# Pro-Phe

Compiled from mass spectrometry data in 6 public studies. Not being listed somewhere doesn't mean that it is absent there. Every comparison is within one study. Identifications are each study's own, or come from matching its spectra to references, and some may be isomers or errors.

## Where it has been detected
- cultured cells (Eggerthella lenta)  1 study
- cultured cells (Fusobacterium nucleatum)  1 study
- blood serum (Homo sapiens)  1 study
- intestinal lumen (Homo sapiens)  1 study
- stool (Homo sapiens)  1 study
- urine (Homo sapiens)  1 study
- cecal contents (Mus musculus)  1 study
- cecal contents (Mus musculus with Eggerthella lenta)  1 study
- large intestine contents (Mus musculus)  1 study
- large intestine contents (Mus musculus with Eggerthella lenta)  1 study
- small intestine contents (Mus musculus)  1 study
- small intestine contents (Mus musculus with Eggerthella lenta)  1 study
- gastrocnemius muscle (Rattus norvegicus)  1 study
- heart (Rattus norvegicus)  1 study
- lung (Rattus norvegicus)  1 study
- liver (Rattus norvegicus)  1 study

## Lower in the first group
- anaerobic liquid cultures of Eggerthella lenta (cells and medium); 48 h vs 6 h of growth in BHI-R medium: 1.6x (n=3)
- anaerobic liquid cultures of Eggerthella lenta (cells and medium); 48 h vs 6 h of growth in CHG-R medium: 1.8x (n=3)
- anaerobic liquid cultures of Eggerthella lenta (cells and medium); 48 h vs 6 h of growth in Mega-R medium: 1.7x (n=3)